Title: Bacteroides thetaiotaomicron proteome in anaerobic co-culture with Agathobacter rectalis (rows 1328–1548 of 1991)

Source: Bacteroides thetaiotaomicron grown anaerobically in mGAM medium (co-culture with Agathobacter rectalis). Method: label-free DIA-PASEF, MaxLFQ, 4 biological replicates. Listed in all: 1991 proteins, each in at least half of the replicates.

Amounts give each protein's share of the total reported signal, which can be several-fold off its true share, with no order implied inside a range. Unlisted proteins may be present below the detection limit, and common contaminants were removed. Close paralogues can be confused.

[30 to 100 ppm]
ATP synthase subunit delta (atpH); DUF4296 domain-containing protein (BT_0128); Hemolysin (BT_0148); Acetyl esterase (Acetylxylosidase) (BT_0152); Peptidyl-prolyl cis-trans isomerase (BT_0165); Ferric uptake regulation protein (BT_0215); ATPase (BT_0221); Two-component system response regulator (BT_0223); Outer membrane protein beta-barrel domain-containing protein (BT_0225); Polysaccharide deacetylase (BT_0242); Xanthan lyase (BT_0257); Acyltransferase family protein (BT_0260); Patatin-like phospholipase (BT_0303); Acriflavine resistance protein A (BT_0304); Aldose 1-epimerase (BT_0356); Uncharacterized protein (BT_0406); Xylose repressor (BT_0433); Beta-galactosidase (BT_0461); Transcriptional regulator (BT_0487); ABC transporter ATP-binding/transmembrane protein (BT_0509); Two-component system response regulator (BT_0524); Exopolyphosphatase (BT_0540); Acetyltransferase, GNAT family (BT_0581).
Nucleotide sugar epimerase (BT_0600); Membrane protein involved in polysaccharide export (BT_0613); Carboxynorspermidine/carboxyspermidine decarboxylase (BT_0674); Long-chain-fatty-acid--CoA ligase (BT_0684); Two-component system response regulator (BT_0690); Occludin (BT_0731); Para-aminobenzoate synthase component I (BT_0768); Two-component system response regulator (BT_0856); Cation efflux pump (BT_0885); Cation efflux pump (BT_0886); Patatin-like phospholipase (BT_0896); Integration host factor IHF alpha subunit (BT_0911); Periplasmic protein (BT_0923); Two-component system response regulator (BT_0928); Uncharacterized protein (BT_0944); Uncharacterized protein (BT_0955); Six-hairpin glycosidase (BT_1003); Nitroreductase (BT_1006); SusC homolog (BT_1040); Exonuclease (BT_1057); UPF0301 protein BT_1078 (BT_1078); PPC domain-containing protein (BT_1116); GNAT family N-acetyltransferase (BT_1135).
ATP-independent RNA helicase (BT_1154); Outer membrane protein (BT_1162); UDP-N-acetylglucosamine 2-epimerase (BT_1203); 2,3-cyclic-nucleotide 2-phosphodiesterase (BT_1236); Acetyltransferase (BT_1258); Protein ppBat (BT_1263); Phosphate-specific transport system accessory protein PhoU (BT_1320); Pyridoxal phosphate homeostasis protein (BT_1332); Aminopeptidase C (BT_1337); dTDP-4-dehydrorhamnose epimerase-like protein (BT_1349); Chain-length determining protein (BT_1355); Metallo-beta-lactamase (BT_1410); Iron-sulfur flavoprotein (BT_1412); Transcriptional regulator, putative catabolite control protein A (BT_1434); phosphoribosylaminoimidazolesuccinocarboxamide synthase (BT_1474); ABC transporter ATP-binding protein (BT_1479); Transglutaminase domain-containing protein (BT_1481); Two-component system response regulator (BT_1482); Cell surface protein (BT_1488); Outer membrane protein OprM (BT_1530); Metal-dependent phosphohydrolase (BT_1563); Winged helix DNA-binding domain-containing protein (BT_1568); Molybdenum transport ATP-binding protein (BT_1662).
Outer membrane efflux protein (BT_1695); RNA polymerase ECF-type sigma factor (BT_1728); histidine kinase (BT_1754); 2-isopropylmalate synthase (BT_1858); Retaining alpha-galactosidase (BT_1871); Alpha-1,6-mannanase (BT_1883); RNA-binding protein rbpA (BT_1887); Uncharacterized protein (BT_1895); Cell surface antigen (BT_1896); DUF3137 domain-containing protein (BT_1898); Fe3+ ABC transporter, periplasmic iron-binding protein (BT_1952); Transcriptional regulator (BT_1968); Ribose 5-phosphate isomerase A (BT_1986); ATP-binding protein (BT_2012); Zeta toxin domain-containing protein (BT_2036); tRNA and rRNA cytosine-C5-methylase (BT_2042); DUF6249 domain-containing protein (BT_2043); Dihydrofolate reductase (BT_2048); NADH:flavin oxidoreductase (BT_2067); Uncharacterized protein (BT_2126); Fucose kinase (BT_2128); LPS-assembly protein LptD central domain-containing protein (BT_2133); Purple acid phosphatase (BT_2136).
MmcQ-like protein (BT_2237); Haloacid dehalogenase-like hydrolase (BT_2271); SusC homolog (BT_2364); DNA-3-methyladenine glycosylase I (BT_2400); 5-nucleotidase/2,3-cyclic phosphodiesterase (BT_2441); Lipoprotein (BT_2450); Uncharacterized protein (BT_2507); Fido domain-containing protein (BT_2513); Riboflavin biosynthesis protein (BT_2543); Beta-lactamase-like protein (BT_2578); Alpha-glucosidase (BT_2620); Alpha-1,6-mannanase (BT_2623); Methenyltetrahydrofolate cyclohydrolase (BT_2691); glutamate formimidoyltransferase (BT_2693); Membrane-associated HD superfamily hydrolase (BT_2749); Phosphotyrosine protein phosphatase I domain-containing protein (BT_2750); Phosphate-selective porin O and P (BT_2758); Inositol-1-monophosphatase (BT_2801); Glycoside transferase family 4 (BT_2946); Glycoside transferase family 2 (BT_2947); ATP-dependent DNA helicase (BT_3001); Carboxy-terminal processing protease (BT_3035); Viral histone-like protein (BT_3041).
Lipase, putative (BT_3084); Uncharacterized protein (BT_3215); Galactose mutarotase-like protein (BT_3233); SusD homolog (BT_3238); SusD homolog (BT_3241); Metal ABC transporter, ATP-binding protein (BT_3248); Dipeptidyl-peptidase (BT_3289); Cytokinin riboside 5'-monophosphate phosphoribohydrolase (BT_3307); Zinc protease ymxG (BT_3308); Glucosylceramidase (BT_3312); WbqC family protein (BT_3317); Signal peptidase I (BT_3319); tRNA-dihydrouridine synthase (BT_3326); histidine kinase (BT_3334); SbsA Ig-like domain-containing protein (BT_3341); Haloacid dehalogenase-like hydrolase (BT_3352); Lipopolysaccharide core biosynthesis protein LpsA (BT_3363); Glycoside transferase family 2 (BT_3365); Glycoside transferase family 2 (BT_3366); Histone-like bacterial DNA-binding protein (BT_3384); Polysaccharide deacetylase (BT_3387); Glycoside transferase family 2 (BT_3388); DUF5723 domain-containing protein (BT_3413).
DUF3109 family protein (BT_3427); AAA-ATPase-like domain-containing protein (BT_3432); RNA polymerase ECF-type sigma factor (BT_3457); dGTP triphosphohydrolase (BT_3460); DUF4292 domain-containing protein (BT_3463); Arabinan endo-1,5-alpha-L-arabinosidase A (BT_3516); Endonuclease (BT_3558); Glycoamylase-like domain-containing protein (BT_3566); Glucosamine-6-phosphate isomerase (BT_3587); Peptidyl-prolyl cis-trans isomerase (BT_3612); ATPase (BT_3618); Beta-glucanase (BT_3685); Acetyltransferase (BT_3688); Ribosomal large subunit pseudouridine synthase D (BT_3772); Alpha-1,2-mannosidase, putative (BT_3773); DUF1735 domain-containing protein (BT_3790); Alpha-1,6-mannanase (BT_3792); Cell shape-determining protein MreC (BT_3814); DUF177 domain-containing protein (BT_3832); Peptidyl-prolyl cis-trans isomerase (BT_3846); Uncharacterized protein (BT_3850); SusC homolog (BT_3854); DUF3823 domain-containing protein (BT_3856).
GxGYxY sequence motif-containing protein (BT_3859); Concanavalin A-like lectin/glucanase (BT_3861); Thiol:disulfide interchange protein DsbE (BT_3897); Transport-related membrane protein (BT_3902); SPOR domain-containing protein (BT_3930); Aminotransferase (BT_3935); Secretory protein (BT_3964); ATP-dependent exoDNAse (Exonuclease V), alpha subunit-helicase superfamily I member (BT_3982); Uncharacterized protein (BT_3989); Uncharacterized protein (BT_4036); Magnesium transporter MgtE (BT_4042); Lipoprotein (BT_4100); Radical SAM core domain-containing protein (BT_4125); Sua5/yciO/yrdC family protein (BT_4128); SusC homolog (BT_4135); Transmembrane protein (BT_4191); Integral membrane protein (BT_4194); PhoH-like protein (BT_4218); protein adenylyltransferase (BT_4222); DUF721 domain-containing protein (BT_4256); Lipoprotein (BT_4316); Efflux ABC transporter, permease protein (BT_4325); ABC transporter ATP-binding protein (BT_4326).
Outer membrane lipoprotein-sorting protein (BT_4335); Lipopolysaccharide-assembly (BT_4376); Protein-export membrane protein SecG (BT_4378); B3/B4 tRNA-binding domain-containing protein (BT_4390); Lactonase family protein (BT_4399); Type I restriction enzyme BthVORF4518P (BT_4517); Type I restriction enzyme S.BthVORF4518AP (BT_4520); Uncharacterized protein (BT_4533); Type I restriction modification DNA specificity protein (BT_4541); NfeD-like C-terminal domain-containing protein (BT_4556); Histone-like bacterial DNA-binding protein (BT_4601); DUF1810 domain-containing protein (BT_4607); DUF47 domain-containing protein (BT_4638); Glycoside hydrolase family 95 (BT_4682); Outer membrane efflux protein (BT_4695); Chloromuconate cycloisomerase (BT_4703); Anti-sigma factor (BT_4706); alpha-L-fucosidase (BT_4713); Uncharacterized protein (BT_p548232); Carbamoyl phosphate synthase small chain (carA); Phosphopantetheine adenylyltransferase (coaD); Deoxyribose-phosphate aldolase (deoC); 1-(5-phosphoribosyl)-5-[(5-phosphoribosylamino)methylideneamino] imidazole-4-carboxamide isomerase (hisA).
Histidinol-phosphate aminotransferase (hisC); 3-deoxy-manno-octulosonate cytidylyltransferase (kdsB); Demethylmenaquinone methyltransferase (menG); tRNA dimethylallyltransferase 2 (miaA2); tRNA-specific 2-thiouridylase MnmA 3 (mnmA3); Phospho-N-acetylmuramoyl-pentapeptide-transferase (mraY); Large-conductance mechanosensitive channel (mscL); Glutamine-dependent NAD(+) synthetase (nadE); Spermidine/putrescine import ATP-binding protein PotA (potA); Ribosome maturation factor RimM (rimM); Small ribosomal subunit biogenesis GTPase RsgA 2 (rsgA2); Protein translocase subunit SecY (secY); Queuine tRNA-ribosyltransferase (tgt); tRNA pseudouridine synthase B (truB).